## Serpinb7 (Serpin B7) in Mus musculus

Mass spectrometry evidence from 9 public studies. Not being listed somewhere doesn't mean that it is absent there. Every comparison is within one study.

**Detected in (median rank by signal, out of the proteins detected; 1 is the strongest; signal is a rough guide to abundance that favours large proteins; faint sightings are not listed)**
  paw skin	#920 of 6900 (2 studies, 810 to 1000)
  forepaw	#1800 of 3500 (1 study)
  skin	#1600 of 2600 (3 studies, 610 to 3700)
  saliva	#1500 of 2200 (1 study)
  back skin	#2300 of 3600 (1 study)
  hepatoma cells	#4400 of 8600 (1 study)
  Hepa 1-6 cells	#4700 of 7800 (1 study)

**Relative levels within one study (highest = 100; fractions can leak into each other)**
  paw skin 100

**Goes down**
  mouse Hepa1-6 hepatoma cells; 6-AN/Cys@ZIF-8 (24 h) vs untreated: 1.9× (n=4)